**Homo sapiens RFX3 (Transcription factor RFX3)**

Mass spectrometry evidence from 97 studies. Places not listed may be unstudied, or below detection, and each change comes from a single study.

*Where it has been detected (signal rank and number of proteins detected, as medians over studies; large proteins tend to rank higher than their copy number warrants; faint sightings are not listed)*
- kidney organoids: #1100 of 3500 (1 study)
- SEM cells: #2100 of 8100 (1 study)
- brain organoids (Homo sapiens with Oropouche virus): #1800 of 5200 (1 study)
- dentate gyrus: #1700 of 4900 (1 study)
- neural stem cells: #2500 of 8400 (2 studies, 1900 to 3200)
- D283 Med cells: #2900 of 9600 (1 study)
- medulloblastoma tumor: #2800 of 8300 (1 study)
- NCI-H660 cells: #3100 of 9500 (1 study)
- patient-derived glioblastoma cells: #2000 of 4100 (1 study)
- cortical organoids: #2400 of 5400 (2 studies, 1900 to 2900)
- medulloblastoma: #3200 of 7700 (2 studies, 2800 to 3500)
- iPSC-derived midbrain progenitor cells: #3100 of 6700 (1 study)
- KM12C cells: #3200 of 6800 (1 study)
- iPSC-derived midbrain dopaminergic neurons: #3200 of 6800 (2 studies, 2500 to 3900)
- iPSC-derived neural cells: #3600 of 8300 (1 study)
- differentiated neural progenitor cells: #3100 of 5900 (1 study)
- LNCaP cells: #3600 of 7800 (2 studies, 3400 to 3800)
- KM12SM cells: #3300 of 6700 (1 study)
- iPSC-derived cardiomyocytes: #3900 of 8600 (2 studies, 2300 to 5500)
- cerebral organoids: #3700 of 7500 (3 studies, 3400 to 4000)
- neural progenitor cells: #3700 of 7300 (3 studies, 3200 to 5000)
- diffuse intrinsic pontine glioma cells: #2800 of 4100 (1 study)
- telencephalic organoids: #3400 of 5900 (1 study)
- iPSC-derived astrocytes: #3400 of 6100 (2 studies, 3200 to 3700)
- double-positive cells: #3400 of 5800 (1 study)
- neurons: #3500 of 5800 (1 study)
- LGG275 astrocytoma cells: #3500 of 5300 (1 study)
- VCaP cells: #4100 of 7100 (1 study)
- hESC-derived organoids: #4300 of 7200 (1 study)
- induced neurons: #4500 of 7600 (3 studies, 4200 to 6700)
- cultured breast cell line: #4300 of 6900 (1 study)
- colon organoids: #4400 of 7500 (1 study)
- Merkel cell carcinoma xenograft tumor (Homo sapiens with Mus musculus): #5400 of 11000 (1 study)
- pancreatic islets: #4400 of 6900 (1 study)
- HAP1 cells: #4500 of 7100 (2 studies, 4000 to 5000)
- BE(2)-C cells: #4700 of 7400 (1 study)
- iPSC-derived neuronal cells: #4800 of 7600 (1 study)
- SH-SY5Y cells: #5100 of 8100 (6 studies, 3700 to 6400)
- Jurkat cells: #5100 of 8100 (2 studies, 5000 to 5100)
- OCI-Ly1 cells: #5000 of 7900 (1 study)
- SW620 cells: #4900 of 7300 (2 studies, 4500 to 5200)
- induced pluripotent stem cells: #5100 of 7800 (7 studies, 3600 to 5400)
- U2OS cells: #5600 of 9300 (2 studies, 4800 to 6300)
- prostate cancer cells: #5700 of 9600 (1 study)
- HepG2 cells: #5200 of 8200 (1 study)
- LS180 cells: #6000 of 11000 (1 study)
- LM2 cells: #5000 of 7400 (1 study)
- PC-3 cells: #5600 of 9000 (1 study)
- glioma stem cells: #5400 of 8500 (2 studies, 3900 to 6900)
- NALM-6 cells: #5400 of 8100 (1 study)
- A549 cells: #5800 of 9400 (2 studies, 5700 to 5900)
- ovarian tumor: #5700 of 8900 (1 study)
- HT-29 cells: #6100 of 9400 (2 studies, 6000 to 6200)
- HEK293T cells: #6000 of 9100 (2 studies, 5900 to 6100)
- iPSC-derived dopaminergic neurons: #6000 of 8800 (1 study)
- HCT116 cells: #7400 of 11000 (1 study)

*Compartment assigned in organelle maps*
- nucleus: NCI-H1568 cells, NCI-H2009 cells, NCI-H727 cells, HEK293 cells
- nucleosol: MCF7 cells, NCI-H322 cells

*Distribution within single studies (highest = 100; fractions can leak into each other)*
- BT-549 cells 100, HCC1954 cells 94, HCC1569 cells 93, HCC1187 cells 69, down to SK-BR-3 cells 48
- 697 cells 100, MOLT-14 cells 92, REH cells 85, 380 cells 84, down to TALL-104 cells 27
- Kasumi-9 cells 100, BE-13 cells 88, 380 cells 87, MHH-CALL-2 cells 84, down to TALL-104 cells 22
- fractions of neural stem cells: nucleus 100, whole 31, cytosol 18

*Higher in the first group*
- chronic heat stress 39 °C for 4 days vs 37 °C, Hsp90α knockout [human HEK293T cells]: 1.5× (n=3)
- day 4 vs day 0 of neuronal differentiation [H9 human embryonic stem cells differentiating into induced neurons by NGN2 induction]: 1.8× (n=2)
- day 6 vs day 0 of neuronal differentiation [H9 human embryonic stem cells differentiating into induced neurons by NGN2 induction]: 1.7× (n=2)
- day 8 vs day 0 of neuronal differentiation [H9 human embryonic stem cells differentiating into induced neurons by NGN2 induction]: 1.6× (n=2)
- day 10 vs day 0 of neuronal differentiation [H9 human embryonic stem cells differentiating into induced neurons by NGN2 induction]: 1.6× (n=2)
- day 12 vs day 0 of neuronal differentiation [H9 human embryonic stem cells differentiating into induced neurons by NGN2 induction]: 1.6× (n=2)
- day 7 of neuronal induction vs undifferentiated iPSCs [human iPSC-derived cells carrying doxycycline-inducible NGN2, cultured feeder-free]: 1.7× (n=3)
- day 14 of neuronal induction vs undifferentiated iPSCs [human iPSC-derived cells carrying doxycycline-inducible NGN2, cultured feeder-free]: 1.9× (n=3)
- iPSC 201B7 vs parental dermal fibroblasts [human induced pluripotent stem cells 201B7 vs human dermal fibroblasts HDF1388 in culture]: quantified only in iPSC (n=3)
- day 3 of neuronal differentiation vs undifferentiated iPSCs [human KOLF2.1J iPSCs differentiated into neurons in culture]: 1.6× (n=5)
- day 7 of neuronal differentiation vs undifferentiated iPSCs [human KOLF2.1J iPSCs differentiated into neurons in culture]: 1.9× (n=5)
- LNCaP prostate cancer cells vs benign RWPE-1 cells, both in MEM [human LNCaP prostate cancer cells vs human RWPE-1 benign prostate epithelial cells]: quantified only in LNCaP (n=3)
- large cell neuroendocrine carcinoma vs adenocarcinoma [early-stage non-small cell lung cancer tumours]: 3.1× (n=10)
- TA shRNA knockdown vs wild type (10 days) [human MKL-1 Merkel cell carcinoma cells]: 1.5× (n=3)
- ALKAL2 with lorlatinib vs ALKAL2 alone, 24 h [human NB1 neuroblastoma cells]: 1.3× (n=2)
- day 3 vs day 0 of neuronal induction, 2D culture [human ReNcell neural stem cells differentiated into neurons]: 1.6× (n=2)
- 4 days vs 0 min of differentiation [human pluripotent stem cells differentiating into cerebral organoids]: 1.6× (n=4)
- 8 days vs 0 min of differentiation [human pluripotent stem cells differentiating into cerebral organoids]: 2× (n=4)
- SW620 vs SW480 cells [human SW620 colorectal adenocarcinoma cells vs human SW480 colorectal adenocarcinoma cells]: 1.6× (n=3)
- H2O2 (60 min) vs untreated [chromatin fraction of human U2OS cells]: 3.8× (n=4)

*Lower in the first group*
- Torin plus ATR inhibitor vs Torin alone [cultured human cells (FamB set)]: 1.3× (n=4)
- BRG1 knockout after 8 months vs early time point [human HCT116 colorectal cancer cells]: 1.6× (n=2)
- induced hepatocytes vs iPSCs, both control [induced hepatocytes differentiated from human iPSCs in culture vs human induced pluripotent stem cells]: quantified only in iPSC control (n=5)
- day 60 vs day 5 of maturation, wild type [human iPSC-derived cardiomyocytes]: 2.4× (n=3)
- day 60 vs day 5 of maturation, cTnC D65A mutant [human iPSC-derived cardiomyocytes]: 5.1× (n=3)
- iPSC-derived endothelial cells (day 21) vs undifferentiated iPSCs [human iPSC-derived endothelial cells vs human induced pluripotent stem cells]: 5.7× (n=3)
- day 13 of differentiation vs day 0 iPSCs [human Ff-I01 iPSCs differentiated into hepatocyte-like cells in 2D culture]: 2.6× (n=3)
- day 21 of differentiation vs day 0 iPSCs [human Ff-I01 iPSCs differentiated into hepatocyte-like cells in 2D culture]: 3.3× (n=3)
- 10 nM R1881 vs ethanol vehicle [human LNCaP cells grown in charcoal-stripped serum medium]: 2.3× (n=3)
- day 120 vs day 40 in hSYN1::dTomato+ neurons [hSYN1::dTomato-positive cells FACS-sorted from telencephalic organoids grown from human H9 dual reporter stem cells]: 1.4× (n=3)
- 500 nM brequinar (7 days) vs DMSO [human PaTu-8902 pancreatic cancer cells]: 1.4× (n=3)
- 5 uM brequinar (7 days) vs DMSO [human PaTu-8902 pancreatic cancer cells]: 2.1× (n=3)
- CTCF degradation by IAA (24 h) vs untreated [human SEM B-cell acute lymphoblastic leukemia cells carrying an auxin-inducible degron on CTCF]: 1.3× (n=3)
- CTCF degradation by IAA (48 h) vs untreated [human SEM B-cell acute lymphoblastic leukemia cells carrying an auxin-inducible degron on CTCF]: 1.4× (n=3)
- temozolomide for 6 days vs untreated [human U251 glioblastoma cells under continuous temozolomide treatment]: 1.9× (n=5)
- temozolomide for 10 days vs untreated [human U251 glioblastoma cells under continuous temozolomide treatment]: 2.1× (n=5)

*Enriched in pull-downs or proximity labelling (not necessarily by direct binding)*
- ARNTL pull-down vs IgG, enzalutamide-resistant 42D cells [RIME pull-downs from human 42D enzalutamide-resistant prostate cancer cells]: quantified only in ARNTL 42D (n=4)
- modified AMANZI A RNA pull-down vs sense control RNA pull-down [RNA pull-downs from nuclear extract of human cultured cells]: quantified only in AMANZI A modified (n=3)
- AMANZI G RNA pull-down vs sense control RNA pull-down [RNA pull-downs from nuclear extract of human cultured cells]: quantified only in AMANZI G (n=3)
- wild-type promoter bait vs mutated promoter bait [DNA-bait pull-downs from extracts of human acute leukemia cells]: quantified only in promoter wild-type (n=4)
- Ac4GalNAz-labelled pull-down vs vehicle (DMSO) pull-down [streptavidin pull-downs of newly synthesized extracellular matrix proteins from human NCI-H358 lung carcinoma cell tumoroids]: quantified only in tumoroid Ac4GalNAz (n=4)

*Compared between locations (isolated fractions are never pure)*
- FOXJ1-positive vs FOXJ1-negative epithelium [laser-microdissected epithelial cells from human fallopian tube lesions and high-grade serous carcinoma]: 5.3× higher (n=25)
- nucleus vs whole cell input [human neural stem cells]: 3.1× higher (n=4)
- nucleus vs cytosol [human neural stem cells]: 5.5× higher (n=4)
- hSYN1::dTomato+ neurons vs SOX2::EGFP+ progenitors at day 40 [Homo sapiens]: 1.3× lower (n=3)

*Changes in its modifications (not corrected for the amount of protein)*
- S155 phosphorylation (P48380): copanlisib plus subasumstat (24 h) vs vehicle control (24 h) [human pancreatic ductal adenocarcinoma cells]: 1.6× higher (n=3)
- S155 phosphorylation (P48380): DYRK1A(WT)-SFB overexpression vs parental [human RPE-1 retinal pigment epithelial cells]: 3.2× higher (n=4)
- S155 phosphorylation (P48380): kinase-dead DYRK1A(K188R)-SFB vs wild-type DYRK1A-SFB overexpression [human RPE-1 retinal pigment epithelial cells]: 4.1× lower (n=4)
- S664 phosphorylation (P48380): GLP-1 (100 nM) vs buffer with 10 mM glucose [human pancreatic islets from an organ donor]: 2.4× higher (n=4)
- S664 phosphorylation (P48380): 4 days vs 0 min of differentiation [human pluripotent stem cells differentiating into cerebral organoids]: 2.6× higher (n=4)
- S664 phosphorylation (P48380): 8 days vs 0 min of differentiation [human pluripotent stem cells differentiating into cerebral organoids]: 2× higher (n=4)
- S664 phosphorylation (P48380): 10 µM ALGERNON (72 h) vs untreated [human U251 glioblastoma cells]: 1.7× lower (n=4)
- Y584 phosphorylation (P48380): copanlisib (24 h) vs vehicle control (24 h) [human pancreatic ductal adenocarcinoma cells]: 3.6× higher (n=3)